GBP3 (Guanylate-binding protein 3) in Homo sapiens

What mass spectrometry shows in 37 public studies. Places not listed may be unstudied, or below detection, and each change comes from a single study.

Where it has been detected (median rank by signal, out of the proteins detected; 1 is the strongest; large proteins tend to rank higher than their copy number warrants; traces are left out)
- head and neck squamous cell carcinoma tumor [no. 820 of 9200 (1 study)]
- tumor interstitial fluid [no. 590 of 2200 (1 study)]
- cholangiocytes [no. 1700 of 7500 (1 study)]
- HFFF-TERT fibroblasts (Homo sapiens with human cytomegalovirus) [no. 1800 of 5800 (1 study)]
- PSN1 cells [no. 2800 of 8900 (1 study)]
- fibroblasts (Homo sapiens with human cytomegalovirus) [no. 2600 of 6600 (1 study)]
- urothelial cells [no. 3500 of 7500 (1 study)]
- urothelial cells (Homo sapiens with BK polyomavirus) [no. 3500 of 7500 (1 study)]
- mesenchymal stem cells [no. 3300 of 6300 (1 study)]
- DLD-1 cells [no. 3900 of 7100 (2 studies, 2500 to 5300)]
- mobilized peripheral blood CD34+ cells [no. 4200 of 8300 (1 study)]
- renal proximal tubular epithelial cells (Homo sapiens with BK polyomavirus) [no. 4000 of 7500 (1 study)]
- melanoma [no. 4000 of 7300 (1 study)]
- renal proximal tubular epithelial cells [no. 4200 of 7500 (1 study)]
- A431 cells [no. 4600 of 7900 (1 study)]
- fibroblasts (Homo sapiens with Murine respirovirus) [no. 4500 of 7300 (1 study)]
- MRC-5 cells [no. 4100 of 5900 (1 study)]
- fibroblasts [no. 4500 of 7000 (2 studies, 4200 to 4800)]
- lymphoma cell lines [no. 5300 of 9100 (1 study)]
- HFFF-TERT fibroblasts (Homo sapiens with Human betaherpesvirus 5) [no. 5100 of 7800 (1 study)]
- SNU-C5 cells (Homo sapiens with Escherichia coli) [no. 5900 of 9100 (1 study)]

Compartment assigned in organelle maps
- cytosol [NCI-H2009 cells]

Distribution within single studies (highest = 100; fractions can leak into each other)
- thyroid cancer cells 100, urinary tract cancer cells 99, central nervous system cancer cell lines 95, kidney cancer cell lines 88, down to prostate cancer cell lines 12
- HCC70 cells 100, HCC1937 cells 65, HCC1954 cells 43, HCC1569 cells 40, down to LCC2 cells 25
- MHH-CALL-3 cells 100, DND-41 cells 63, TALL-104 cells 63, MOLT-16 cells 59, down to COG-LL-317 cells 13

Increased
- influenza A virus infection (18 h) vs mock [human A549 cells]: 2× (n=3)
- IFN-beta deltaS13 10x vs mock [human A549 lung epithelial cells carrying an ISG15-promoter Renilla reporter (AIR cells)]: 17× (n=3)
- nsp15 H235A EndoU mutant vs wild-type SARS-CoV-2 (72 h) [human stem cell-derived lung alveolar type II epithelial cells]: quantified only in H235A 72h (n=3)
- nsp15 K290A EndoU mutant vs wild-type SARS-CoV-2 (72 h) [human stem cell-derived lung alveolar type II epithelial cells]: quantified only in K290A 72h (n=3)
- EBV infection (4 days) vs uninfected [primary B cells isolated from human peripheral blood and cultured]: 1.7× (n=3)
- EBV infection (7 days) vs uninfected [primary B cells isolated from human peripheral blood and cultured]: 2.1× (n=3)
- EBV infection (14 days) vs uninfected [primary B cells isolated from human peripheral blood and cultured]: 2.2× (n=3)
- EBV infection (28 days) vs uninfected [primary B cells isolated from human peripheral blood and cultured]: 1.6× (n=3)
- interferon gamma vs untreated [cultured human brain endothelial cells]: quantified only in Brain IFNγ (n=3)
- ancestral SARS-CoV-2 (3 days) vs UV-inactivated ancestral virus [human Calu-3 lung adenocarcinoma cells]: 1.5× (n=3)
- ancestral SARS-CoV-2 (3 days) vs not infected [human Calu-3 lung adenocarcinoma cells]: 1.5× (n=3)
- alpha variant SARS-CoV-2 (3 days) vs not infected [human Calu-3 lung adenocarcinoma cells]: 1.4× (n=3)
- FBL knockdown vs scrambled control, 48 h [cultured human cells]: 1.4× (n=3)
- FBL knockdown vs scrambled control, 96 h [cultured human cells]: 1.9× (n=3)
- Sendai virus infection vs uninfected [subcellular fractions of human fibroblast cells]: 1.5× (n=3)
- Sendai virus (6 h) vs uninfected [human fibroblast cells]: 1.4× (n=2)
- Sendai virus (8 h) vs uninfected [human fibroblast cells]: 2× (n=2)
- PLD3 knockout vs wild type [human HMC3 microglia cells]: 2.5× (n=3)
- 8 uM Bortezomib (4 h) vs untreated, proliferative cells [human IMR90 lung fibroblasts]: 1.6× (n=4)
- 8 uM Bortezomib (4 h) vs untreated, senescent cells [human IMR90 lung fibroblasts]: 1.7× (n=4)
- autoimmune hepatitis vs metabolic dysfunction-associated steatotic liver disease [liver tissue of adults]: 1.8× (n=15)
- palbociclib (7 days) vs DMSO, in serum-containing medium [human MDA-MB-231 breast cancer cells]: 1.5× (n=2)
- palbociclib (7 days) vs DMSO, serum-free medium for the last 24 h [human MDA-MB-231 breast cancer cells]: 1.5× (n=3)
- IFN-γ (24 h) vs no IFN-γ, both with negative control siRNA [human NCI-H1944 lung adenocarcinoma cells]: 2.5× (n=3)
- IFN-γ (48 h) vs no IFN-γ, both with negative control siRNA [human NCI-H1944 lung adenocarcinoma cells]: 1.5× (n=3)
- IFN-γ (24 h) vs no IFN-γ, both with PTP4A1 siRNA [human NCI-H1944 lung adenocarcinoma cells]: 2.9× (n=3)
- IFN-γ (48 h) vs no IFN-γ, both with PTP4A1 siRNA [human NCI-H1944 lung adenocarcinoma cells]: 2.2× (n=3)
- 500 nM brequinar (7 days) vs DMSO [human PaTu-8902 pancreatic cancer cells]: 1.4× (n=3)
- 5 uM brequinar (7 days) vs DMSO [human PaTu-8902 pancreatic cancer cells]: 2× (n=3)
- heat-inactivated MVA (12 h) vs mock-infected (12 h) [PMA-differentiated human THP-1 macrophages]: 15× (n=2)

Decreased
- doxycycline-induced EWSR1-FLI1 knockdown vs untreated [human EW-7 Ewing sarcoma cells with doxycycline-inducible EWSR1-FLI1 shRNA]: 1.7× (n=3)

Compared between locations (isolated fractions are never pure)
- nucleus vs cytosol, resting cells [Homo sapiens CD4+ T cells]: 2.1× lower (n=3)